== Homo sapiens ACAP3 (Arf-GAP with coiled-coil, ANK repeat and PH domain-containing protein 3) ==

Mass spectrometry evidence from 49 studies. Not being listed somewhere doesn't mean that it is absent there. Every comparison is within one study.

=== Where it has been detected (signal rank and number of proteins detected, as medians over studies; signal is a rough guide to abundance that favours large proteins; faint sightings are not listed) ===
  SEM cells | no. 2500 of 8100 (1 study)
  HFFF-TERT fibroblasts (Homo sapiens with human cytomegalovirus) | no. 3000 of 7300 (1 study)
  HaCaT cells | no. 3000 of 6600 (1 study)
  HaCaT cells (Homo sapiens with Human alphaherpesvirus 1) | no. 3000 of 6600 (1 study)
  CA1 region of hippocampus | no. 3200 of 5300 (1 study)
  LS180 cells | no. 4700 of 11000 (1 study)
  iPSC-derived neurons | no. 4200 of 7400 (4 studies, 2300 to 5100)
  SaOS-2 cells | no. 4100 of 7000 (1 study)
  prefrontal cortex | no. 4600 of 8500 (1 study)
  U2OS cells | no. 4700 of 8700 (1 study)
  BE(2)-C cells | no. 4400 of 7400 (1 study)
  PC-3 cells | no. 4900 of 9000 (1 study)
  Huh7 cells | no. 5400 of 11000 (1 study)
  iPSC-derived neuronal cells | no. 4600 of 7600 (1 study)
  iPSC-derived dopaminergic neurons | no. 4900 of 8800 (1 study)
  TIG-3 cells | no. 4300 of 6700 (1 study)
  SH-SY5Y cells | no. 4600 of 7300 (2 studies, 4200 to 5000)
  HFFF-TERT fibroblasts (Homo sapiens with Human betaherpesvirus 5) | no. 4700 of 7800 (1 study)
  D283 Med cells | no. 5300 of 9600 (1 study)
  lymphoma cell lines | no. 5200 of 9100 (1 study)
  prostate cancer cells | no. 5400 of 9600 (1 study)
  MD55A3 cells | no. 5000 of 7700 (1 study)
  iPSC-derived neural cells | no. 5200 of 8300 (1 study)
  induced neurons | no. 5100 of 7600 (3 studies, 1600 to 5400)
  1321N1 cells | no. 6200 of 11000 (1 study)
  LP-1 cells | no. 5400 of 8100 (1 study)
  MCF7 cells | no. 6100 of 8900 (1 study)
  MDA-MB-468 cells | no. 6900 of 11000 (1 study)
  SK-MEL-28 cells | no. 7000 of 11000 (1 study)

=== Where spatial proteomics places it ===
  cytosol | NCI-H1568 cells, iNeurons

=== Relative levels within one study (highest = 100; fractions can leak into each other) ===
  haematopoietic and lymphoid cancer cell lines 100, thyroid cancer cells 90, breast cancer cell lines 75, skin cancer cell lines 74, down to upper aerodigestive tract cancer cell lines 40
  HCC70 cells 100, HCC1187 cells 86, MCF7 cells 64, BT-549 cells 62, down to LCC2 cells 43
  HCC1419 cells 100, MDA-MB-157 cells 78, T47D cells 63, HCC1143 cells 56, down to CAL-51 cells 39
  SUM185PE cells 100, MDA-MB-453 cells 73, HCC2157 cells 69, HCC1599 cells 62, down to HCC1937 cells 44

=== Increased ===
  10-week cortical organoids differentiated from human induced pluripotent stem cells vs human induced pluripotent stem cells (UCLiOO017-A-1 line) | cortical organoids (IDMA medium) vs undifferentiated iPSCs | quantified only in IDMA organoid (n=3)
  human neural stem cells differentiated in culture for 14 days vs human neural stem cells in culture | 14 days of differentiation (PBS) vs undifferentiated | 1.6-fold (n=3)
  human HepG2 hepatoma cells | acetaminophen plus interleukin-6 vs interleukin-6 alone | 1.7-fold (n=3)
  human hiPSC-derived Ngn2-induced neurons vs human hiPSCs | Ngn2-induced neurons (18 days) vs hiPSCs | quantified only in iN neurons (n=2)
  H9 human embryonic stem cells differentiating into induced neurons by NGN2 induction | day 1 vs day 0 of neuronal differentiation | 2-fold (n=2)
  H9 human embryonic stem cells differentiating into induced neurons by NGN2 induction | day 2 vs day 0 of neuronal differentiation | 2.8-fold (n=2)
  H9 human embryonic stem cells differentiating into induced neurons by NGN2 induction | day 4 vs day 0 of neuronal differentiation | 3.6-fold (n=2)
  H9 human embryonic stem cells differentiating into induced neurons by NGN2 induction | day 6 vs day 0 of neuronal differentiation | 4.6-fold (n=2); this study has 4 more such comparisons
  human iPSC-derived cells carrying doxycycline-inducible NGN2, cultured feeder-free | day 7 of neuronal induction vs undifferentiated iPSCs | 15-fold (n=3)
  human iPSC-derived cells carrying doxycycline-inducible NGN2, cultured feeder-free | day 14 of neuronal induction vs undifferentiated iPSCs | 15-fold (n=3)
  human KOLF2.1J iPSCs differentiated into neurons in culture | day 3 of neuronal differentiation vs undifferentiated iPSCs | 8.4-fold (n=5)
  human KOLF2.1J iPSCs differentiated into neurons in culture | day 7 of neuronal differentiation vs undifferentiated iPSCs | 17-fold (n=5)
  human KOLF2.1J iPSCs differentiated into neurons in culture | day 10 of neuronal differentiation vs undifferentiated iPSCs | 19-fold (n=5)
  human KOLF2.1J iPSCs differentiated into neurons in culture | day 14 of neuronal differentiation vs undifferentiated iPSCs | 17-fold (n=5); this study has 2 more such comparisons
  human OPM2 multiple myeloma cells | 3 nM carfilzomib (16 h) vs DMSO | 1.5-fold (n=3)
  human U251 glioblastoma cells under continuous temozolomide treatment | temozolomide for 3 days vs untreated | 1.7-fold (n=5)

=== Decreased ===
  cultured human cells | covalent PIN1 inhibitor CL41 vs DMSO | 1.6-fold (n=2)
  cultured human cells | covalent PIN1 inhibitor CL71 vs DMSO | 1.3-fold (n=2)
  proliferative early-passage human IMR90 lung fibroblasts | DMAG-17 (3 days) vs untreated | 1.5-fold (n=3)
  human induced pluripotent stem cells 201B7 vs human dermal fibroblasts HDF1388 in culture | iPSC 201B7 vs parental dermal fibroblasts | quantified only in Fibroblasts (n=3)
  human K029A melanoma cells | chronic BRAF-inhibitor resistant vs parental, both DMSO-treated | 2.5-fold (n=3)
  human LM3 hepatocellular carcinoma cells | MALAT1 knockdown vs negative control | quantified only in control (n=3)
  human MDA-MB-231 breast cancer cells | WEHI-092 (6 h) vs DMSO | 1.7-fold (n=5)
  in vitro differentiated human SGBS adipocytes | 10 µM TBBPA vs DMSO (8 days) | 1.8-fold (n=4)
  human SH-SY5Y neuroblastoma cells | differentiated vs undifferentiated, wild type | 2.5-fold (n=3)
  tissue-engineered human veins | reconditioning with whole blood vs decellularized | 1.4-fold (n=15)
  human VL-17A cells (HepG2 derivative overexpressing alcohol dehydrogenase and CYP2E1) | 100 mM ethanol for 48 h vs untreated | 1.5-fold (n=5)

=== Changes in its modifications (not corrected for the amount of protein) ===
  S388 phosphorylation (Q96P50): human ML-1 cells | 10% serum (10 min) vs untreated | 1.6-fold lower (n=4)